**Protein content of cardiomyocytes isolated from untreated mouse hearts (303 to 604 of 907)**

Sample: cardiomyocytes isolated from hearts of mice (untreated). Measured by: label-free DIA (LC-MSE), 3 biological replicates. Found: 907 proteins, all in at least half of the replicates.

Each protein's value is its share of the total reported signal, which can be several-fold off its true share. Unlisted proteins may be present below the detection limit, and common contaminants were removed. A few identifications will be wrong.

NADH dehydrogenase [ubiquinone] 1 beta subcomplex subunit 7 (Ndufb7) [Q9CR61]: 0.043%; Myosin-1 (Myh1) [Q5SX40]: 0.043%; Histidine-rich Ca2+ binding protein (Hrc) [Q9QZV4]: 0.043%; Dynein axonemal assembly factor 9 (Dnaaf9) [Q7TT23]: 0.042%; Tubulin beta-4B chain (Tubb4b) [P68372]: 0.042%; Bifunctional epoxide hydrolase 2 (Ephx2) [P34914]: 0.042%; Carnitine O-acetyltransferase (Crat) [P47934]: 0.042%; E3 ubiquitin-protein ligase RNF212B (Rnf212b) [D3Z423]: 0.042%; Glutaredoxin-related protein 5, mitochondrial (Glrx5) [Q80Y14]: 0.041%; Mitochondrial carnitine/acylcarnitine carrier protein (Slc25a20) [Q9Z2Z6]: 0.041%.
Prohibitin-2 (Phb2) [O35129]: 0.04%; Laminin subunit alpha-2 (Lama2) [Q60675]: 0.039%; Glycogen phosphorylase, liver form (Pygl) [Q9ET01]: 0.039%; 14-3-3 protein zeta/delta (Ywhaz) [P63101]: 0.039%; 3-hydroxyisobutyryl-CoA hydrolase, mitochondrial (Hibch) [Q8QZS1]: 0.039%; ATP-binding cassette sub-family B member 10, mitochondrial (Abcb10) [Q9JI39]: 0.039%; Eukaryotic translation initiation factor 5A-1 (Eif5a) [P63242]: 0.039%; Tubulin alpha-4A chain (Tuba4a) [P68368]: 0.038%; Caveolae-associated protein 1 (Cavin1) [O54724]: 0.038%; NADH dehydrogenase [ubiquinone] 1 alpha subcomplex subunit 11 (Ndufa11) [Q9D8B4]: 0.038%.
Mitochondrial pyruvate carrier 2 (Mpc2) [Q9D023]: 0.038%; Peroxiredoxin-6 (Prdx6) [O08709]: 0.038%; Deoxyuridine 5'-triphosphate nucleotidohydrolase (Dut) [Q9CQ43]: 0.038%; Peptidyl-prolyl cis-trans isomerase A (Ppia) [P17742]: 0.038%; Dynamin-like GTPase OPA1, mitochondrial (Opa1) [P58281]: 0.037%; NADH-ubiquinone oxidoreductase chain 4 (ND4) [A0A141CM24]: 0.037%; Sodium/potassium-transporting ATPase subunit beta-1 (Atp1b1) [P14094]: 0.036%; Cytochrome c oxidase subunit 8B, mitochondrial (Cox8b) [P48772]: 0.036%; Katanin p60 ATPase-containing subunit A-like 1 (Katnal1) [Q8K0T4]: 0.036%; Acyl-CoA-binding protein (Dbi) [P31786]: 0.036%.
ATP synthase subunit O, mitochondrial (Atp5o) [F7D3P8]: 0.036%; Zinc finger and BTB domain-containing protein 18 (Zbtb18) [Q9WUK6]: 0.036%; Complex I assembly factor ACAD9, mitochondrial (Acad9) [Q8JZN5]: 0.035%; NADH dehydrogenase [ubiquinone] 1 alpha subcomplex subunit 12 (Ndufa12) [Q7TMF3]: 0.035%; NADH dehydrogenase [ubiquinone] 1 alpha subcomplex subunit 1 (Ndufa1) [O35683]: 0.035%; Histone-lysine N-methyltransferase, H3 lysine-79 specific (Dot1l) [Q6XZL8]: 0.035%; Hemoglobin subunit alpha (Hba) [P01942]: 0.035%; Intraflagellar transport protein 172 homolog (Ift172) [Q6VH22]: 0.035%; ATP synthase subunit alpha (Atp5a1) [D3Z6F5]: 0.034%; PDZ and LIM domain protein 5 (Pdlim5) [D9J303]: 0.034%.
Glyoxylate reductase/hydroxypyruvate reductase (Grhpr) [Q91Z53]: 0.034%; Filamin A-interacting protein 1-like (Filip1l) [Q6P6L0]: 0.034%; Amine oxidase [flavin-containing] B (Maob) [Q8BW75]: 0.034%; NADH dehydrogenase [ubiquinone] 1 alpha subcomplex subunit 5 (Ndufa5) [Q9CPP6]: 0.033%; Transitional endoplasmic reticulum ATPase (Vcp) [Q01853]: 0.033%; NADH-ubiquinone oxidoreductase chain 2 (mt-Nd2) [P03893]: 0.033%; SERPINE1 mRNA-binding protein 1 (Serbp1) [Q9CY58]: 0.033%; GrpE protein homolog 1, mitochondrial (Grpel1) [Q99LP6]: 0.033%; Histone H3.1 (H3c1) [P68433]: 0.033%; Four and a half LIM domains protein 2 (Fhl2) [O70433]: 0.033%.
Long-chain-fatty-acid--CoA ligase 5 (Acsl5) [Q8JZR0]: 0.033%; Phosphatidylethanolamine-binding protein 1 (Pebp1) [P70296]: 0.032%; Retinoid isomerohydrolase (Rpe65) [Q91ZQ5]: 0.032%; 17beta-hydroxysteroid dehydrogenase type 10/short chain L-3-hydroxyacyl-CoA dehydrogenase (Hsd17b10) [Q99N15]: 0.032%; WW domain-containing adapter protein with coiled-coil (Wac) [Q924H7]: 0.032%; Mitochondrial fission process protein 1 (Mtfp1) [Q9CRB8]: 0.032%; Adenylate kinase 2, mitochondrial (Ak2) [Q9WTP6]: 0.031%; Transcriptional regulator ATRX (Atrx) [Q61687]: 0.031%; NADH dehydrogenase [ubiquinone] 1 alpha subcomplex subunit 3 (Ndufa3) [Q9CQ91]: 0.031%; 14-3-3 protein gamma (Ywhag) [P61982]: 0.031%.
Trans-1,2-dihydrobenzene-1,2-diol dehydrogenase (Dhdh) [Q9DBB8]: 0.031%; Chromodomain-helicase-DNA-binding protein 8 (Chd8) [Q09XV5]: 0.031%; Basigin (Bsg) [P18572]: 0.031%; 3-hydroxyisobutyrate dehydrogenase, mitochondrial (Hibadh) [Q99L13]: 0.03%; Prelamin-A/C (Lmna) [P48678]: 0.03%; UTP--glucose-1-phosphate uridylyltransferase (Ugp2) [Q91ZJ5]: 0.03%; Intermembrane lipid transfer protein VPS13C (Vps13c) [Q8BX70]: 0.03%; Bridge-like lipid transfer protein family member 1 (Bltp1) [A2AAE1]: 0.03%; Clathrin heavy chain 1 (Cltc) [Q68FD5]: 0.029%; Platelet glycoprotein 4 (Cd36) [Q08857]: 0.029%.
Glutaryl-CoA dehydrogenase, mitochondrial (Gcdh) [Q60759]: 0.029%; Mitogen-activated protein kinase kinase kinase 4 (Map3k4) [O08648]: 0.028%; Hydroxysteroid dehydrogenase-like protein 2 (Hsdl2) [Q2TPA8]: 0.028%; Rho guanine nucleotide exchange factor 40 (Arhgef40) [Q3UPH7]: 0.028%; DnaJ homolog subfamily A member 3, mitochondrial (Dnaja3) [Q99M87]: 0.028%; Puromycin-sensitive aminopeptidase (Npepps) [Q11011]: 0.027%; Plexin-A2 (Plxna2) [P70207]: 0.027%; Large ribosomal subunit protein bL28m (Mrpl28) [Q9D1B9]: 0.027%; Dehydrogenase/reductase SDR family member 4 (Dhrs4) [Q99LB2]: 0.027%; Peroxiredoxin-2 (Prdx2) [Q61171]: 0.026%.
Hexokinase-2 (Hk2) [O08528]: 0.026%; Reticulon-2 (Rtn2) [O70622]: 0.026%; MICOS complex subunit Mic19 (Chchd3) [Q9CRB9]: 0.025%; Vinculin (Vcl) [Q64727]: 0.025%; Ryanodine receptor 1 (Ryr1) [E9PZQ0]: 0.025%; A-kinase anchor protein 9 (Akap9) [Q70FJ1]: 0.025%; Filamin-C (Flnc) [Q8VHX6]: 0.025%; Ankyrin repeat domain-containing protein 11 (Ankrd11) [E9Q4F7]: 0.025%; Peptidyl-prolyl cis-trans isomerase F, mitochondrial (Ppif) [Q99KR7]: 0.025%; Heat shock protein Hsc70t (Hsc70t) [Q91ZU4]: 0.025%.
Predicted gene 20547 (Gm20547) [B8JJN0]: 0.025%; Sorbin and SH3 domain-containing protein 2 (Sorbs2) [Q3UTJ2]: 0.025%; Elongation factor 1-delta (Eef1d) [Q91VK2]: 0.024%; Holocytochrome c-type synthase (Hccs) [P53702]: 0.024%; Methylcrotonoyl-CoA carboxylase subunit alpha, mitochondrial (Mccc1) [Q99MR8]: 0.024%; Peroxiredoxin-1 (Prdx1/Prdx4) [P35700]: 0.024%; Protein WWC2 (Wwc2) [Q6NXJ0]: 0.024%; TOM1-like protein 2 (Tom1l2) [Q5SRX1]: 0.024%; Phosphoglycerate kinase 2 (Pgk2) [P09041]: 0.024%; Protein DOP1A (Dop1a) [Q8BL99]: 0.024%.
Sodium/potassium-transporting ATPase subunit alpha-4 (Atp1a4) [Q9WV27]: 0.023%; Phosphoglucomutase-1 (Pgm1) [Q9D0F9]: 0.023%; Glyceraldehyde-3-phosphate dehydrogenase, testis-specific (Gapdhs) [Q64467]: 0.023%; Zinc finger protein 7 (Zfp7) [Q3TFZ4]: 0.023%; Inorganic pyrophosphatase 2, mitochondrial (Ppa2) [Q91VM9]: 0.023%; NADH dehydrogenase [ubiquinone] flavoprotein 3, mitochondrial (Ndufv3) [Q8BK30]: 0.023%; Pyruvate dehydrogenase protein X component, mitochondrial (Pdhx) [Q8BKZ9]: 0.023%; Profilin-1 (Pfn1) [P62962]: 0.023%; Signal-transducing adaptor protein 2 (Stap2) [Q8R0L1]: 0.023%; Ras-specific guanine nucleotide-releasing factor 1 (Rasgrf1) [P27671]: 0.022%.
E3 ubiquitin-protein ligase HERC2 (Herc2) [Q4U2R1]: 0.022%; Annexin A6 (Anxa6) [P14824]: 0.022%; Aspartyl/asparaginyl beta-hydroxylase (Asph) [Q8BSY0]: 0.022%; Succinate dehydrogenase [ubiquinone] cytochrome b small subunit (Sdhd) [Q9D6J9]: 0.022%; Translationally-controlled tumor protein (Tpt1) [P63028]: 0.022%; Receptor-type tyrosine-protein phosphatase delta (Ptprd) [Q64487]: 0.022%; Neutrophil cytosol factor 2 (Ncf2) [O70145]: 0.022%; Proteasome subunit beta type-7 (Psmb7) [P70195]: 0.022%; Ras-related protein Rab-18 (Rab18) [P35293]: 0.022%; Adenosine 5'-monophosphoramidase HINT1 (Hint1) [P70349]: 0.022%.
Annexin A2 (Anxa2) [P07356]: 0.022%; Protein unc-45 homolog B (Unc45b) [Q8CGY6]: 0.021%; Tropomyosin beta chain (Tpm2) [P58774]: 0.021%; Creatine kinase U-type, mitochondrial (Ckmt1) [P30275]: 0.021%; Isobutyryl-CoA dehydrogenase, mitochondrial (Acad8) [Q9D7B6]: 0.021%; D-glutamate cyclase, mitochondrial (Dglucy) [Q8BH86]: 0.021%; ADP-ribose glycohydrolase MACROD1 (Macrod1) [Q922B1]: 0.021%; Transformation/transcription domain-associated protein (Trrap) [E9QLK7]: 0.021%; Serine/threonine-protein kinase 36 (Stk36) [Q69ZM6]: 0.021%; Dystonin (Dst) [A0A087WSP0]: 0.02%.
Pericentrin (Pcnt) [P48725]: 0.02%; T-complex protein 1 subunit epsilon (Cct5) [P80316]: 0.02%; Fanconi anemia group J protein homolog (Brip1) [Q5SXJ3]: 0.02%; Thioredoxin (Txn) [P10639]: 0.019%; [Pyruvate dehydrogenase (acetyl-transferring)] kinase isozyme 2, mitochondrial (Pdk2) [Q9JK42]: 0.019%; Obscurin (Obscn) [J9JIB2]: 0.019%; L-lactate dehydrogenase C chain (Ldhc) [P00342]: 0.019%; Heat shock protein beta-1 (Hspb1) [P14602]: 0.019%; Bromodomain PHD finger transcription factor splice variant (Bptf) [E5D6T0]: 0.019%; Rho guanine nucleotide exchange factor TIAM2 (Tiam2) [Q6ZPF3]: 0.019%.
MICOS complex subunit MIC13 (Micos13) [Q8R404]: 0.019%; Tripeptidyl-peptidase 2 (Tpp2) [Q64514]: 0.019%; Endoplasmic reticulum chaperone BiP (Hspa5) [P20029]: 0.019%; Signal-induced proliferation-associated 1-like protein 3 (Sipa1l3) [G3X9J0]: 0.019%; Branched-chain-amino-acid aminotransferase, mitochondrial (Bcat2) [O35855]: 0.018%; E3 ubiquitin-protein ligase TTC3 (Ttc3) [O88196]: 0.018%; Histone-lysine N-methyltransferase PRDM9 (Prdm9) [Q96EQ9]: 0.018%; Vacuolar protein sorting-associated protein 35 (Vps35) [Q9EQH3]: 0.018%; Adenylosuccinate synthetase isozyme 1 (Adss1/Adss2) [P28650]: 0.018%; Vomeronasal type-1 receptor (V1rg1) [F6MC61]: 0.018%.
Rho GDP-dissociation inhibitor 1 (Arhgdia) [Q99PT1]: 0.017%; Adenosine 5'-monophosphoramidase HINT2 (Hint2) [Q9D0S9]: 0.017%; Calcium-dependent secretion activator 1 (Cadps) [Q80TJ1]: 0.017%; Cofilin-2 (Cfl2) [P45591]: 0.017%; Succinate--CoA ligase [GDP-forming] subunit beta, mitochondrial (Suclg2) [Q9Z2I8]: 0.017%; Neurexin-1-beta (Nrxn1) [P0DI97]: 0.017%; Coiled-coil domain-containing 180 (Ccdc180) [J3QNE4]: 0.017%; Propionyl-CoA carboxylase beta chain, mitochondrial (Pccb) [Q99MN9]: 0.016%; Glutathione S-transferase 3, mitochondrial (Mgst3) [Q9CPU4]: 0.016%; Myosin light chain 1/3, skeletal muscle isoform (Myl1) [P05977]: 0.016%.
Bone morphogenetic protein 8B (Bmp8b/Bmp8a) [P55105]: 0.016%; Leucine-rich PPR motif-containing protein, mitochondrial (Lrpprc) [Q6PB66]: 0.016%; Heterogeneous nuclear ribonucleoproteins A2/B1 (Hnrnpa2b1) [O88569]: 0.016%; Caveolae-associated protein 4 (Cavin4) [A2AMM0]: 0.016%; Inositol 1,4,5-trisphosphate-gated calcium channel ITPR1 (Itpr1) [P11881]: 0.016%; Histone H2B type 1-F/J/L (H2bc7/H2bc14/H2bc1/…) [P10853]: 0.016%; Atypical kinase COQ8A, mitochondrial (Coq8a) [Q60936]: 0.016%; [Pyruvate dehydrogenase (acetyl-transferring)] kinase isozyme 1, mitochondrial (Pdk1) [Q8BFP9]: 0.016%; Neuronal apoptosis inhibitory protein 2 (Naip2) [Q8CGS7]: 0.016%; Cation channel sperm-associated protein subunit gamma 1 (Catsperg1) [E9Q355]: 0.016%.
Ribonuclease inhibitor (Rnh1) [Q91VI7]: 0.016%; [F-actin]-monooxygenase MICAL3 (Mical3) [Q8CJ19]: 0.016%; Cardiomyopathy-associated protein 5 (Cmya5) [Q70KF4]: 0.016%; 14-3-3 protein theta (Ywhaq/Ywhab) [P68254]: 0.015%; Cell adhesion molecule CEACAM10 (Ceacam10) [Q61400]: 0.015%; BAG family molecular chaperone regulator 3 (Bag3) [Q9JLV1]: 0.015%; Mitochondrial inner membrane m-AAA protease component AFG3L2 (Afg3l2) [Q8JZQ2]: 0.015%; Plakophilin-2 (Pkp2) [Q9CQ73]: 0.015%; Zinc finger protein 990 (Zfp990) [B1AVN5]: 0.014%; Serine--tRNA ligase, cytoplasmic (Sars1) [P26638]: 0.014%.
26S proteasome non-ATPase regulatory subunit 2 (Psmd2) [Q8VDM4]: 0.014%; Beta-alanine-activating enzyme (Aasdh) [Q80WC9]: 0.014%; Guanine nucleotide-binding protein G(I)/G(S)/G(T) subunit beta-2 (Gnb2) [P62880]: 0.014%; Cytochrome b5 type B (Cyb5b) [Q9CQX2]: 0.014%; Elongation factor 1-alpha 1 (Eef1a1) [P10126]: 0.014%; Epsin-2 (Epn2) [Q8CHU3]: 0.014%; Dynein axonemal heavy chain 17 (Dnah17) [Q69Z23]: 0.014%; KxDL motif-containing protein 1 (Kxd1) [E9Q4P0]: 0.014%; Mitochondrial pyruvate carrier 1 (Mpc1) [P63030]: 0.014%; Zinc finger protein basonuclin-2 (Bnc2) [Q8BMQ3]: 0.013%.
Septin-9 (Sept9) [A2A6U3]: 0.013%; Myosin, heavy chain 15 (Myh15) [E9Q264]: 0.013%; Serpin B6 (Serpinb6) [Q60854]: 0.013%; Talin-1 (Tln1) [P26039]: 0.013%; Acyl-coenzyme A thioesterase 1 (Acot1/Acot4) [O55137]: 0.013%; Gamma-enolase (Eno2) [P17183]: 0.013%; Collagen alpha-1(XI) chain (Col11a1) [Q61245]: 0.012%; 26S proteasome regulatory subunit 6B (Psmc4) [P54775]: 0.012%; Alcohol dehydrogenase class-3 (Adh5) [P28474]: 0.012%; Tubulin beta-5 chain (Tubb5) [P99024]: 0.012%.
Eukaryotic initiation factor 4A-II (Eif4a2) [E9Q561]: 0.012%; KN motif and ankyrin repeat domains 1 (Kank1) [E9Q238]: 0.012%; Beta-globin (Hbbt1) [A8DUP0]: 0.012%; Spermatid perinuclear RNA-binding protein (Strbp) [Q91WM1]: 0.012%; Ral guanine nucleotide dissociation stimulator-like 1 (Rgl1) [Q60695]: 0.012%; Small ribosomal subunit protein mS39 (Ptcd3) [Q14C51]: 0.012%; Trinucleotide repeat-containing gene 6A protein (Tnrc6a) [Q3UHK8]: 0.012%; Serine/threonine-protein phosphatase 2A catalytic subunit alpha isoform (Ppp2ca/Ppp2cb) [P63330]: 0.012%; Cortactin-binding protein 2 (Cttnbp2) [B9EJA2]: 0.012%; Gem-associated protein 5 (Gemin5) [Q8BX17]: 0.012%.
Adenylate kinase 4, mitochondrial (Ak4) [Q9WUR9]: 0.012%; Heterogeneous nuclear ribonucleoprotein A3 (Hnrnpa3) [Q8BG05]: 0.012%; Sodium/potassium-transporting ATPase subunit alpha-3 (Atp1a3) [Q6PIC6]: 0.012%; Cytosolic carboxypeptidase 6 (Agbl4) [Q09LZ8]: 0.012%; Oxysterol-binding protein 2 (Osbp2) [Q5QNQ6]: 0.011%; Inositol 1,4,5-trisphosphate-gated calcium channel ITPR2 (Itpr2) [Q9Z329]: 0.011%; Cytoplasmic dynein 2 heavy chain 1 (Dync2h1) [Q45VK7]: 0.011%; SWI/SNF-related matrix-associated actin-dependent regulator of chromatin subfamily A containing DEAD/H box 1 (Smarcad1) [Q04692]: 0.011%; Periplakin (Ppl) [Q9R269]: 0.011%; Tubulin beta-4A chain (Tubb4a) [Q9D6F9]: 0.011%.
Mitochondrial proton/calcium exchanger protein (Letm1) [Q9Z2I0]: 0.011%; Uncharacterized protein (Tgds) [Q3TMF9]: 0.011%; Oxidoreductase NAD-binding domain-containing protein 1 (Oxnad1) [Q8VE38]: 0.011%; Nucleoprotein TPR (Tpr) [F6ZDS4]: 0.011%; Chondroadherin-like protein (Chadl) [E9Q7T7]: 0.011%; 6-phosphofructo-2-kinase/fructose-2,6-bisphosphatase 2 (Pfkfb2) [P70265]: 0.011%; Collagen, type VI, alpha 3 (Col6a3) [E9PWQ3]: 0.011%; Ras-related protein Rab-1B (Rab1b) [Q9D1G1]: 0.011%; Predicted gene 15294 (Gm15294) [V9GXA7]: 0.011%; Succinate-semialdehyde dehydrogenase, mitochondrial (Aldh5a1) [Q8BWF0]: 0.011%.
Heat shock protein HSP 90-alpha (Hsp90aa1) [P07901]: 0.011%; OCIA domain-containing protein 1 (Ociad1) [Q9CRD0]: 0.011%; MICOS complex subunit Mic27 (Apool) [Q78IK4]: 0.011%; E3 ubiquitin-protein ligase RNF213 (Rnf213/Zfp42) [E9Q555]: 0.011%; Galectin-1 (Lgals1) [P16045]: 0.01%; Myosin regulatory light chain 2, atrial isoform (Myl7) [Q9QVP4]: 0.01%; Down syndrome cell adhesion molecule-like protein (Dscaml1) [Q8R4B4]: 0.01%; Uncharacterized protein (1700129L04Rik) [Q9D969]: 0.01%; Tubulin beta-2A chain (Tubb2a/Tubb2b) [Q7TMM9]: 0.01%; G2/mitotic-specific cyclin-B3 (Ccnb3) [Q810T2]: 0.01%.
Apolipoprotein B-100 (Apob) [E9Q414]: 0.01%; Cation-independent mannose-6-phosphate receptor (Igf2r) [Q07113]: 0.01%; BICD family-like cargo adapter 2 (Bicdl2) [Q8CHW5]: 0.01%; Collagen alpha-1(VI) chain (Col6a1) [Q04857]: 0.01%; Perilipin-5 (Plin5) [Q8BVZ1]: 0.01%; Microtubule-actin cross-linking factor 1 (Macf1) [F6Q750]: 0.01%; Elongation factor 2 (Eef2) [P58252]: 0.0098%; Biorientation of chromosomes in cell division protein 1-like 1 (Bod1l) [E9Q6J5]: 0.0097%; Catalase (Cat) [P24270]: 0.0097%; E3 ubiquitin-protein ligase HUWE1 (Huwe1) [Q7TMY8]: 0.0096%.
Centriolin (Cntrl) [A2AL36]: 0.0096%; FERM domain-containing protein 4B (Frmd4b) [Q920B0]: 0.0096%; Glutathione S-transferase Mu 2 (Gstm2) [P15626]: 0.0096%; Methylglutaconyl-CoA hydratase, mitochondrial (Auh) [Q9JLZ3]: 0.0094%; 2-oxoisovalerate dehydrogenase subunit alpha, mitochondrial (Bckdha) [P50136]: 0.0094%; Annexin A5 (Anxa5) [P48036]: 0.0094%; Large ribosomal subunit protein uL16-like (Rpl10l/Rpl10) [P86048]: 0.0092%; Methylcrotonoyl-CoA carboxylase beta chain, mitochondrial (Mccc2) [Q3ULD5]: 0.0092%; Integral membrane protein GPR180 (Gpr180) [Q8BPS4]: 0.0092%; Protein-cysteine N-palmitoyltransferase HHAT-like protein (Hhatl) [Q9D1G3]: 0.0091%.
Nucleosome assembly protein 1-like 4 (Nap1l4) [Q78ZA7]: 0.0091%; Nuclear cap-binding protein subunit 1 (Ncbp1) [Q3UYV9]: 0.0089%; Ras GTPase-activating-like protein IQGAP1 (Iqgap1) [Q9JKF1]: 0.0086%; Ras-related protein Rab-4B (Rab4b) [Q91ZR1]: 0.0086%; Thioredoxin, mitochondrial (Txn2) [P97493]: 0.0086%; Uncharacterized protein (Q922F6): 0.0085%; Protein-L-isoaspartate(D-aspartate) O-methyltransferase (Pcmt1) [P23506]: 0.0085%; Zinc finger protein 473 homolog (Znf473) [Q8BI67]: 0.0085%; Coiled-coil domain containing 11 (Cfap53) [Q059Q0]: 0.0084%; Heat shock 70 kDa protein 1B (Hspa1b/Hspa1a) [P17879]: 0.0084%.
Supervillin (Svil/Smco2) [Q8K4L3]: 0.0083%; Reactive oxygen species modulator 1 (Romo1) [P60603]: 0.0083%; GTP:AMP phosphotransferase AK3, mitochondrial (Ak3) [Q9WTP7]: 0.0083%; Chloride intracellular channel protein 4 (Clic4) [Q9QYB1]: 0.0082%; Aldose reductase-related protein 2 (Akr1b8) [P45377]: 0.0081%; Wolframin (Wfs1) [P56695]: 0.008%; Bridge-like lipid transfer protein family member 3B (Bltp3b) [A2RSJ4]: 0.008%; Laminin subunit beta-2 (Lamb2) [Q61292]: 0.008%; Protein NDRG4 (Ndrg4) [Q8BTG7]: 0.008%; Ninein (Nin) [Q61043]: 0.0079%.
Sodium channel protein type 1 subunit alpha (Scn1a) [A2APX8]: 0.0079%; Cytochrome c oxidase subunit 6A1, mitochondrial (Cox6a1) [P43024]: 0.0079%; Heterogeneous nuclear ribonucleoprotein Q (Syncrip) [Q7TMK9]: 0.0079%; Calmodulin-3 (Calm3/Calm1/Calm2) [P0DP28]: 0.0078%; Tumor necrosis factor alpha-induced protein 8 (Tnfaip8) [Q921Z5]: 0.0078%; Citramalyl-CoA lyase, mitochondrial (Clybl) [Q8R4N0]: 0.0075%; Glutathione S-transferase kappa 1 (Gstk1) [Q9DCM2]: 0.0075%; Succinate dehydrogenase cytochrome b560 subunit, mitochondrial (Sdhc) [Q9CZB0]: 0.0075%; Protein disulfide-isomerase (P4hb) [P09103]: 0.0075%; Acetyl-CoA carboxylase 1 (Acaca) [Q5SWU9]: 0.0075%.
NAD-dependent protein deacylase sirtuin-5, mitochondrial (Sirt5) [Q8K2C6]: 0.0075%; Large ribosomal subunit protein uL4 (Rpl4) [Q9D8E6]: 0.0075%; Methylmalonyl-CoA mutase, mitochondrial (Mmut) [P16332]: 0.0074%; Isochorismatase domain-containing protein 2A (Isoc2a) [P85094]: 0.0074%; Transforming protein RhoA (Rhoa/Rhob) [Q9QUI0]: 0.0074%; Distal membrane-arm assembly complex protein 1 (Dmac1) [Q9CQ00]: 0.0073%; Endoplasmin (Hsp90b1) [P08113]: 0.0073%; Nck-associated protein 5-like (Nckap5l) [Q6GQX2]: 0.0073%; NADH dehydrogenase [ubiquinone] 1 alpha subcomplex subunit 2 (Ndufa2) [Q9CQ75]: 0.0073%; NAD(P)H oxidoreductase RTN4IP1, mitochondrial (Rtn4ip1) [Q924D0]: 0.0073%.
Glutathione S-transferase P 2 (Gstp2) [P46425]: 0.0073%; Regulator of G-protein signaling 1 (Rgs1) [Q9JL25]: 0.0072%.